**Pseudomonas aeruginosa dxs – 1-deoxy-D-xylulose-5-phosphate synthase**

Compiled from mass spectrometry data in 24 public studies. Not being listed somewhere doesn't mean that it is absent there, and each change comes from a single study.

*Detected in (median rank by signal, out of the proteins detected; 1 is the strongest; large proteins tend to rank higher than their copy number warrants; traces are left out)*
- cultured cells (Pseudomonas aeruginosa with Pseudomonas phage WCHPA-P1) [rank 310 of 3400 (1 study)]
- cultured cells (Pseudomonas aeruginosa with Pseudomonas phage phiKZ) [rank 430 of 3000 (2 studies, 330 to 530)]
- cultured cells [rank 720 of 2700 (19 studies, middle half 590 to 850)]
- intracellular in epithelial cells (Pseudomonas aeruginosa with Homo sapiens) [rank 1300 of 4200 (1 study)]

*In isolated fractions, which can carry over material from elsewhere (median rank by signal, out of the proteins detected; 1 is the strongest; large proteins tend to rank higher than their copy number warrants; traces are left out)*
- cultured cells, soluble fraction [rank 650 of 2200 (1 study)]
- cultured cells, membranes [rank 880 of 3600 (1 study)]

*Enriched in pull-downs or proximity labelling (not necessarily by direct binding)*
- pull-downs from Pseudomonas aeruginosa PAO1 lysate with immobilized DXPS-ABP 1 adducts | DXPS-ABP 1 adduct pull-down vs biotin control | 160-fold (n=3, technical repeats)